# Putative esterase YitV (yitV) in Bacillus subtilis [P70948]

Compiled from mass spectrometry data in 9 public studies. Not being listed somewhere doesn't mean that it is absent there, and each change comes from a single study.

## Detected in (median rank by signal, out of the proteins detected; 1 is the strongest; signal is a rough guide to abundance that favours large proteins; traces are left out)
* cultured cells: no. 800 of 1700 (5 studies, 580 to 1100)
* pellicle biofilm: no. 1000 of 2500 (1 study)
* spores and germinating cells: no. 910 of 1500 (1 study)
* spores: no. 960 of 1500 (2 studies, 920 to 1000)

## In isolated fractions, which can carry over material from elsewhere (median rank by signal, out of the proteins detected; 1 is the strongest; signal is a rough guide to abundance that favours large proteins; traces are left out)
* cultured cells, soluble fraction: no. 340 of 1700 (1 study)

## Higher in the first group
* 3% ethanol (60 min) vs untreated, in Bacillus subtilis PY79 wild-type cells: 1.6x (n=3)
* rsbRA and rsbS stop codons with other stressosome component deletions vs wild type, untreated, in Bacillus subtilis PY79 cells with stop codons in rsbRA and rsbS and deletion of other stressosome components vs Bacillus subtilis PY79 wild-type cells: 1.7x (n=3)

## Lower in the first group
* 30 min at 54 °C vs before heat shock, ymcA deletion, in Bacillus subtilis cultures grown in LB medium at 37 °C: 2.8x (n=3)